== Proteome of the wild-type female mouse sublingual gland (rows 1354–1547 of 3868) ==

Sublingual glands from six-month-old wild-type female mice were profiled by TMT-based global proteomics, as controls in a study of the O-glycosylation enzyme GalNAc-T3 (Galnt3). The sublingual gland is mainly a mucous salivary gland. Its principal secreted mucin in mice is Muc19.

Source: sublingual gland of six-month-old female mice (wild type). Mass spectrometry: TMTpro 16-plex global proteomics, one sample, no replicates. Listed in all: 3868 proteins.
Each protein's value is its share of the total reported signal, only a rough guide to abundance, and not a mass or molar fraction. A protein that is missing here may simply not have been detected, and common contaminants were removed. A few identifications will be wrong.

1354. Gaa [P70699]: 0.014%
1355. Pcbd2 [Q9CZL5]: 0.014%
1356. Ndufa13 [Q9ERS2]: 0.014%
1357. Actr1a [P61164]: 0.014%
1358. Ccar1 [Q8CH18]: 0.014%
1359. Cog5 [Q8C0L8]: 0.014%
1360. Aldh1b1 [Q9CZS1]: 0.014%
1361. Tmem87a [Q8BXN9]: 0.014%
1362. Ecpas [Q6PDI5]: 0.014%
1363. Pawr [Q925B0]: 0.013%
1364. S100a13 [P97352]: 0.013%
1365. Pnp [P23492]: 0.013%
1366. Chmp5 [Q9D7S9]: 0.013%
1367. Timm13 [P62075]: 0.013%
1368. Lxn [P70202]: 0.013%
1369. Psmd14 [O35593]: 0.013%
1370. Supt5h [O55201]: 0.013%
1371. Tcerg1 [Q8CGF7]: 0.013%
1372. Pdcd6 [P12815]: 0.013%
1373. Nckap1 [P28660]: 0.013%
1374. Clu [Q06890]: 0.013%
1375. Nmt1 [O70310]: 0.013%
1376. Eif2a [Q8BJW6]: 0.013%
1377. Pfdn2 [O70591]: 0.013%
1378. Gm2a [Q60648]: 0.013%
1379. Atp5mf [P56135]: 0.013%
1380. Lamp1 [P11438]: 0.013%
1381. Lactb2 [Q99KR3]: 0.013%
1382. Ddah2 [Q99LD8]: 0.013%
1383. Alg5 [Q9DB25]: 0.013%
1384. Strn3 [Q9ERG2]: 0.013%
1385. Cog3 [Q8CI04]: 0.013%
1386. Nomo1 [Q6GQT9]: 0.013%
1387. Vps13c [Q8BX70]: 0.013%
1388. Gps1 [Q99LD4]: 0.013%
1389. Cracr2a [Q3UP38]: 0.013%
1390. Fam107b [Q3TGF2]: 0.013%
1391. Bin1 [O08539]: 0.013%
1392. Ptgfrn [Q9WV91]: 0.013%
1393. Clic4 [Q9QYB1]: 0.013%
1394. Sf1 [Q64213]: 0.013%
1395. Snrpa1 [P57784]: 0.013%
1396. Synm [Q70IV5]: 0.013%
1397. Mgat4a [Q812G0]: 0.013%
1398. Psmd5 [Q8BJY1]: 0.013%
1399. Sephs1 [Q8BH69]: 0.013%
1400. Selenof [Q9ERR7]: 0.013%
1401. Arpc5l [Q9D898]: 0.013%
1402. Dock7 [Q8R1A4]: 0.013%
1403. Tial1 [P70318]: 0.013%
1404. Uqcrq [Q9CQ69]: 0.013%
1405. Slc1a5 [P51912]: 0.013%
1406. Pdk1 [Q8BFP9]: 0.013%
1407. Flot2 [Q60634]: 0.013%
1408. Lyz2 [P08905]: 0.013%
1409. Hnrnpul1 [Q8VDM6]: 0.013%
1410. Prkca [P20444]: 0.013%
1411. Hnrnph2 [P70333]: 0.013%
1412. Ndufa6 [Q9CQZ5]: 0.013%
1413. Nup93 [Q8BJ71]: 0.013%
1414. Pafah1b3 [Q61205]: 0.013%
1415. Comt [O88587]: 0.013%
1416. Dmd [P11531]: 0.013%
1417. P06330 Ig heavy chain V region AC38 205.12: 0.013%
1418. Brk1 [Q91VR8]: 0.013%
1419. Pdhx [Q8BKZ9]: 0.013%
1420. Zc3h15 [Q3TIV5]: 0.013%
1421. H6pd [Q8CFX1]: 0.012%
1422. Gde1 [Q9JL56]: 0.012%
1423. Vbp1 [P61759]: 0.012%
1424. Gda [Q9R111]: 0.012%
1425. Pycr3 [Q9DCC4]: 0.012%
1426. Hsd17b8 [P50171]: 0.012%
1427. Dsc2 [P55292]: 0.012%
1428. Metap2 [O08663]: 0.012%
1429. Copg2 [Q9QXK3]: 0.012%
1430. Tmco3 [Q8BH01]: 0.012%
1431. Ilf2 [Q9CXY6]: 0.012%
1432. Arglu1 [Q3UL36]: 0.012%
1433. Cops4 [O88544]: 0.012%
1434. Reep5 [Q60870]: 0.012%
1435. Eftud2 [O08810]: 0.012%
1436. Hmgn1 [P18608]: 0.012%
1437. Sncg [Q9Z0F7]: 0.012%
1438. Mettl26 [Q9DCS2]: 0.012%
1439. Tram1 [Q91V04]: 0.012%
1440. Ndufa5 [Q9CPP6]: 0.012%
1441. Otub1 [Q7TQI3]: 0.012%
1442. Gstm5 [P48774]: 0.012%
1443. Cisd2 [Q9CQB5]: 0.012%
1444. Gcat [O88986]: 0.012%
1445. Ap2m1 [P84091]: 0.012%
1446. Gmps [Q3THK7]: 0.012%
1447. Ddx6 [P54823]: 0.012%
1448. Prkar2b [P31324]: 0.012%
1449. Creld2 [Q9CYA0]: 0.012%
1450. Smap2 [Q7TN29]: 0.012%
1451. Atp6v0d1 [P51863]: 0.012%
1452. Lrrc47 [Q505F5]: 0.012%
1453. Lin7c [O88952]: 0.012%
1454. Agfg2 [Q80WC7]: 0.012%
1455. Mtdh [Q80WJ7]: 0.012%
1456. Gng12 [Q9DAS9]: 0.012%
1457. Dpep1 [P31428]: 0.012%
1458. Crk [Q64010]: 0.012%
1459. Timm44 [O35857]: 0.012%
1460. Atp2b1 [G5E829]: 0.012%
1461. Itpa [Q9D892]: 0.012%
1462. Rras [P10833]: 0.012%
1463. Scamp1 [Q8K021]: 0.012%
1464. Cog1 [Q9Z160]: 0.012%
1465. Igf2r [Q07113]: 0.012%
1466. Apip [Q9WVQ5]: 0.012%
1467. Myo10 [F8VQB6]: 0.012%
1468. Mta2 [Q9R190]: 0.012%
1469. Sfxn2 [Q925N2]: 0.012%
1470. Lsm7 [Q9CQQ8]: 0.012%
1471. Ppp5c [Q60676]: 0.012%
1472. Ccdc6 [D3YZP9]: 0.012%
1473. Lypla1 [P97823]: 0.012%
1474. Zyx [Q62523]: 0.012%
1475. Ppt1 [O88531]: 0.012%
1476. Ap2a2 [P17427]: 0.012%
1477. Dtnb [O70585]: 0.012%
1478. Hook1 [Q8BIL5]: 0.012%
1479. Map2k2 [Q63932]: 0.012%
1480. Sord [Q64442]: 0.012%
1481. Prps1 [Q9D7G0]: 0.012%
1482. Xdh [Q00519]: 0.012%
1483. Hnrnpdl [Q9Z130]: 0.012%
1484. Sec11c [Q9D8V7]: 0.012%
1485. Auh [Q9JLZ3]: 0.012%
1486. Drg1 [P32233]: 0.012%
1487. Grb2 [Q60631]: 0.012%
1488. Cnbp [P53996]: 0.012%
1489. Dnajc8 [Q6NZB0]: 0.012%
1490. Bola2 [Q8BGS2]: 0.012%
1491. Ctsz [Q9WUU7]: 0.012%
1492. Ist1 [Q9CX00]: 0.012%
1493. Apex1 [P28352]: 0.012%
1494. Atxn2l [Q7TQH0]: 0.011%
1495. Sae1 [Q9R1T2]: 0.011%
1496. Hm13 [Q9D8V0]: 0.011%
1497. Ipo5 [Q8BKC5]: 0.011%
1498. Ap3m1 [Q9JKC8]: 0.011%
1499. Stx6 [Q9JKK1]: 0.011%
1500. Dop1b [Q3UHQ6]: 0.011%
1501. P01660 Ig kappa chain V-III region PC 3741/TEPC 111: 0.011%
1502. Agrn [A2ASQ1]: 0.011%
1503. Tbc1d4 [Q8BYJ6]: 0.011%
1504. Mecr [Q9DCS3]: 0.011%
1505. Son [Q9QX47]: 0.011%
1506. Acat2 [Q8CAY6]: 0.011%
1507. Mcpt4 [P21812]: 0.011%
1508. Mrpl12 [Q9DB15]: 0.011%
1509. Psmb5 [O55234]: 0.011%
1510. Msi2 [Q920Q6]: 0.011%
1511. Psmb8 [P28063]: 0.011%
1512. Irgm1 [Q60766]: 0.011%
1513. Sec62 [Q8BU14]: 0.011%
1514. Ndufb3 [Q9CQZ6]: 0.011%
1515. Hagh [Q99KB8]: 0.011%
1516. Akr1c13 [Q8VC28]: 0.011%
1517. Hint2 [Q9D0S9]: 0.011%
1518. Sgsm3 [Q8VCZ6]: 0.011%
1519. Cog4 [Q8R1U1]: 0.011%
1520. Cacybp [Q9CXW3]: 0.011%
1521. Gclc [P97494]: 0.011%
1522. Serpina6 [Q06770]: 0.011%
1523. Tnks1bp1 [P58871]: 0.011%
1524. Hcfc1 [Q61191]: 0.011%
1525. Dusp3 [Q9D7X3]: 0.011%
1526. Usp14 [Q9JMA1]: 0.011%
1527. Rpl36a [P83882]: 0.011%
1528. Bpgm [P15327]: 0.011%
1529. Cul3 [Q9JLV5]: 0.011%
1530. Mlph [Q91V27]: 0.011%
1531. Hook2 [Q7TMK6]: 0.011%
1532. Dek [Q7TNV0]: 0.011%
1533. Erbin [Q80TH2]: 0.011%
1534. Stx12 [Q9ER00]: 0.011%
1535. Pam [P97467]: 0.011%
1536. Echdc1 [Q9D9V3]: 0.011%
1537. Isoc1 [Q91V64]: 0.011%
1538. Hprt1 [P00493]: 0.011%
1539. Cops3 [O88543]: 0.011%
1540. Elapor1 [A2AFS3]: 0.011%
1541. Rtn4 [Q99P72]: 0.011%
1542. Tbc1d15 [Q9CXF4]: 0.011%
1543. Hnrnpll [Q921F4]: 0.011%
1544. Myo1b [P46735]: 0.011%
1545. Dynll2 [Q9D0M5]: 0.011%
1546. C1galt1 [Q9JJ06]: 0.011%
1547. Golm2 [Q6P2L7]: 0.011%